Title: Chlamydomonas reinhardtii CHLRE_12g514750v5 (Citrate synthase)

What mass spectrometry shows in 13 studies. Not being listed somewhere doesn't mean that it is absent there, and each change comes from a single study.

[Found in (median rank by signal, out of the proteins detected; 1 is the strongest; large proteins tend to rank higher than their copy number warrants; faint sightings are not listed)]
cultured cells — no. 480 of 2600 (11 studies, middle half 380 to 600)

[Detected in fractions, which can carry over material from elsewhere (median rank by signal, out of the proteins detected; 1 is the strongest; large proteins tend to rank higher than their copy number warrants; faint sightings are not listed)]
cultured cells, membranes — no. 290 of 1800 (1 study)
cultured cells, thylakoids — no. 430 of 2200 (1 study)